== Candida albicans GPI-anchored hemophore RBT5 (RBT5) [Q59UT4] ==

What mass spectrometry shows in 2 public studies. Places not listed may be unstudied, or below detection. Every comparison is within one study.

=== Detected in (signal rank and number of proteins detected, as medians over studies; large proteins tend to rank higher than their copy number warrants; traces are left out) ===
bone marrow-derived macrophages (Mus musculus with Candida albicans); no. 2500 of 9300 (1 study)
cultured cells; no. 1800 of 3300 (1 study)

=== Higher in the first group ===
Candida albicans SC5314 cells; Lee medium vs YNB minimal medium: 8.8× (n=4)